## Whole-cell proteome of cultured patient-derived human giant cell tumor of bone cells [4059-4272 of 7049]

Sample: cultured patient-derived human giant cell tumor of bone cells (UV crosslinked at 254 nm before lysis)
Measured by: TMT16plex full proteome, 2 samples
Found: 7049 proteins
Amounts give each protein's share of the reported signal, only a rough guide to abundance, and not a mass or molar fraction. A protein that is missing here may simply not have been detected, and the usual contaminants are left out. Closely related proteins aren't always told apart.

| Rank | Gene name | Abundance (ppm) |
| --- | --- | --- |
| 4059 | AKR1C3 | 44 |
| 4060 | ATP2B4 | 44 |
| 4061 | CPT1A | 44 |
| 4062 | ZBTB21 | 44 |
| 4063 | IGF2BP3 | 44 |
| 4064 | MAGEC2 | 44 |
| 4065 | SLC5A6 | 43 |
| 4066 | PHLDA1 | 43 |
| 4067 | ZC3H13 | 43 |
| 4068 | TIAL1 | 43 |
| 4069 | ZNF24 | 43 |
| 4070 | COQ5 | 43 |
| 4071 | DUS2 | 43 |
| 4072 | TRIM26 | 43 |
| 4073 | USP22 | 43 |
| 4074 | CLK3 | 43 |
| 4075 | CCNA2 | 43 |
| 4076 | PUS7L | 43 |
| 4077 | B3GLCT | 43 |
| 4078 | MPI | 43 |
| 4079 | MPZL1 | 43 |
| 4080 | DIP2A | 43 |
| 4081 | NR2C2 | 43 |
| 4082 | MOCOS | 43 |
| 4083 | EZH2 | 43 |
| 4084 | CANT1 | 43 |
| 4085 | PGGT1B | 43 |
| 4086 | DHRS2 | 43 |
| 4087 | AKR1B10 | 43 |
| 4088 | ZCCHC9 | 43 |
| 4089 | MIS18A | 43 |
| 4090 | GTF2A2 | 43 |
| 4091 | AKT2 | 43 |
| 4092 | LDHAL6A | 43 |
| 4093 | TDRD7 | 43 |
| 4094 | CD9 | 43 |
| 4095 | INTS5 | 43 |
| 4096 | HIVEP1 | 43 |
| 4097 | KDM1B | 43 |
| 4098 | LRRC8C | 43 |
| 4099 | CTSL | 43 |
| 4100 | RUFY2 | 43 |
| 4101 | LENG1 | 43 |
| 4102 | ATP5L | 43 |
| 4103 | POLR2E | 43 |
| 4104 | NUDT4 | 43 |
| 4105 | IFT74 | 43 |
| 4106 | WDR62 | 43 |
| 4107 | MRPS11 | 43 |
| 4108 | SPCS3 | 43 |
| 4109 | NGLY1 | 43 |
| 4110 | HAUS5 | 43 |
| 4111 | YAP1 | 43 |
| 4112 | SYNM | 42 |
| 4113 | FRMD6 | 42 |
| 4114 | FBXL18 | 42 |
| 4115 | TMED8 | 42 |
| 4116 | HIF1AN | 42 |
| 4117 | ZNF687 | 42 |
| 4118 | CES1 | 42 |
| 4119 | NDUFB3 | 42 |
| 4120 | TPST2 | 42 |
| 4121 | COQ8A | 42 |
| 4122 | RIDA | 42 |
| 4123 | STX7 | 42 |
| 4124 | CDIPT | 42 |
| 4125 | TRAF3IP2 | 42 |
| 4126 | MOB2 | 42 |
| 4127 | ABCC4 | 42 |
| 4128 | EMC4 | 42 |
| 4129 | RAB4A | 42 |
| 4130 | EPDR1 | 42 |
| 4131 | PLEKHA2 | 42 |
| 4132 | OTULIN | 42 |
| 4133 | CST3 | 42 |
| 4134 | FUNDC2 | 42 |
| 4135 | FBLIM1 | 42 |
| 4136 | PDLIM2 | 42 |
| 4137 | TSPAN14 | 42 |
| 4138 | NANP | 42 |
| 4139 | DNPEP | 42 |
| 4140 | CDC20 | 42 |
| 4141 | WRAP53 | 42 |
| 4142 | SLC25A6 | 42 |
| 4143 | C1orf122 | 42 |
| 4144 | NSMAF | 42 |
| 4145 | C1GALT1C1 | 42 |
| 4146 | YTHDF1 | 42 |
| 4147 | IRAK1 | 42 |
| 4148 | WDFY3 | 42 |
| 4149 | BABAM2 | 42 |
| 4150 | UBL5 | 42 |
| 4151 | TNFAIP8 | 41 |
| 4152 | WDR7 | 41 |
| 4153 | PGRMC1 | 41 |
| 4154 | ACBD6 | 41 |
| 4155 | ABHD16A | 41 |
| 4156 | GBP2 | 41 |
| 4157 | NDUFA8 | 41 |
| 4158 | DDRGK1 | 41 |
| 4159 | MADD | 41 |
| 4160 | CHAF1A | 41 |
| 4161 | SPATA20 | 41 |
| 4162 | ASF1B | 41 |
| 4163 | SNAPIN | 41 |
| 4164 | WDR41 | 41 |
| 4165 | ATP5J2-PTCD1 | 41 |
| 4166 | UCHL3 | 41 |
| 4167 | OGFRL1 | 41 |
| 4168 | ATP11C | 41 |
| 4169 | ITGA1 | 41 |
| 4170 | RRAGC | 41 |
| 4171 | CERCAM | 41 |
| 4172 | C5orf24 | 41 |
| 4173 | SENP3-EIF4A1 | 41 |
| 4174 | ENO3 | 41 |
| 4175 | BLTP3B | 41 |
| 4176 | ZBTB11 | 41 |
| 4177 | NUMBL | 41 |
| 4178 | MED18 | 41 |
| 4179 | HABP4 | 41 |
| 4180 | WIPI2 | 41 |
| 4181 | B4GALT1 | 41 |
| 4182 | VRK2 | 41 |
| 4183 | DHX40 | 41 |
| 4184 | LRCH4 | 41 |
| 4185 | OBI1 | 41 |
| 4186 | JAM3 | 41 |
| 4187 | TFAP4 | 41 |
| 4188 | GZF1 | 41 |
| 4189 | DNPH1 | 40 |
| 4190 | RASSF8 | 40 |
| 4191 | GALM | 40 |
| 4192 | TXNDC17 | 40 |
| 4193 | DAGLB | 40 |
| 4194 | RABIF | 40 |
| 4195 | VAMP8 | 40 |
| 4196 | PFN2 | 40 |
| 4197 | ZNF384 | 40 |
| 4198 | SKA3 | 40 |
| 4199 | MIER1 | 40 |
| 4200 | WASF1 | 40 |
| 4201 | KLC4 | 40 |
| 4202 | PEX16 | 40 |
| 4203 | EPB41L1 | 40 |
| 4204 | CCS | 40 |
| 4205 | UBE2T | 40 |
| 4206 | ODR4 | 40 |
| 4207 | RAD17 | 40 |
| 4208 | BRK1 | 40 |
| 4209 | A0A087WZ62 | 40 |
| 4210 | DERL1 | 40 |
| 4211 | MVB12A | 40 |
| 4212 | EFNB1 | 40 |
| 4213 | B2M | 40 |
| 4214 | UBE2D1 | 40 |
| 4215 | TNIP1 | 40 |
| 4216 | ATL1 | 40 |
| 4217 | TLK1 | 40 |
| 4218 | MRI1 | 40 |
| 4219 | HMOX1 | 40 |
| 4220 | RER1 | 40 |
| 4221 | NUDT10 | 40 |
| 4222 | ZMAT2 | 39 |
| 4223 | RAB22A | 39 |
| 4224 | KIAA0430 | 39 |
| 4225 | PEX19 | 39 |
| 4226 | METTL5 | 39 |
| 4227 | TXNL4A | 39 |
| 4228 | PXDN | 39 |
| 4229 | TMEM87A | 39 |
| 4230 | DNASE2 | 39 |
| 4231 | GPCPD1 | 39 |
| 4232 | IFITM2 | 39 |
| 4233 | ZEB1 | 39 |
| 4234 | SEC11C | 39 |
| 4235 | COIL | 39 |
| 4236 | DDAH2 | 39 |
| 4237 | NRAS | 39 |
| 4238 | AURKA | 39 |
| 4239 | JMY | 39 |
| 4240 | VMA21 | 39 |
| 4241 | RAB27A | 39 |
| 4242 | UPF3B | 39 |
| 4243 | PDSS2 | 39 |
| 4244 | DSC2 | 39 |
| 4245 | PHC3 | 39 |
| 4246 | RNGTT | 39 |
| 4247 | HEBP1 | 39 |
| 4248 | LZIC | 39 |
| 4249 | NAF1 | 39 |
| 4250 | CFAP298 | 39 |
| 4251 | PIK3CA | 39 |
| 4252 | RALB | 39 |
| 4253 | BCL7C | 39 |
| 4254 | NUP210 | 39 |
| 4255 | UBA7 | 39 |
| 4256 | UBE2A | 39 |
| 4257 | PRSS23 | 39 |
| 4258 | TRAPPC3 | 38 |
| 4259 | NAA30 | 38 |
| 4260 | ASS1 | 38 |
| 4261 | TFB1M | 38 |
| 4262 | SEC11A | 38 |
| 4263 | ITPR2 | 38 |
| 4264 | ORC5 | 38 |
| 4265 | SERINC3 | 38 |
| 4266 | IRAK4 | 38 |
| 4267 | CTBS | 38 |
| 4268 | EIF4ENIF1 | 38 |
| 4269 | NCOA2 | 38 |
| 4270 | ARHGEF40 | 38 |
| 4271 | ACAN | 38 |
| 4272 | ACAA1 | 38 |